# Rattus norvegicus Osbpl3, Oxysterol-binding protein [D3ZHZ3]

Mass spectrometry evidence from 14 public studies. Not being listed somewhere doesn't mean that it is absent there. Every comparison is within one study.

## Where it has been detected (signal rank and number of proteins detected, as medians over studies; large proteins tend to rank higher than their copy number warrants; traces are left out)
cultured neuronal cells	no. 2500 of 6300 (1 study)
cardiomyocytes	no. 2300 of 4700 (2 studies, 2000 to 2700)
frontal cortex	no. 3600 of 6700 (1 study)
heart	no. 3700 of 6500 (2 studies, 3600 to 3700)
neurointermediate lobe of pituitary	no. 4000 of 7400 (2 studies, 3700 to 4300)
kidney	no. 4300 of 7600 (2 studies, 3500 to 5100)
kidney tubules	no. 4100 of 5900 (1 study)
INS-1E cells	no. 6300 of 10000 (1 study)

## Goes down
membrane-enriched fraction of rat L6 myoblast cell line differentiated into myotubes; 7-day myotubes vs undifferentiated myoblasts: 1.4x (n=3)

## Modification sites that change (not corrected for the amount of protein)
S303 phosphorylation (D3ZHZ3): kidney of Wistar rats; cyclosporine A (3 days) vs saline vehicle: 1.4x higher (n=4)
S436 phosphorylation (D3ZHZ3): differentiated rat L6 myotubes; thapsigargin vs untreated: 3.4x lower (n=4)
S436 phosphorylation (D3ZHZ3): differentiated rat L6 myotubes; hyperosmotic stress vs untreated: 2.3x lower (n=3)
S439 phosphorylation (D3ZHZ3): differentiated rat L6 myotubes; aripiprazole vs untreated: 1.9x lower (n=4)
S439 phosphorylation (D3ZHZ3): differentiated rat L6 myotubes; thapsigargin vs untreated: 1.8x lower (n=4)
S439 phosphorylation (D3ZHZ3): differentiated rat L6 myotubes; hyperosmotic stress vs untreated: 2.4x lower (n=3)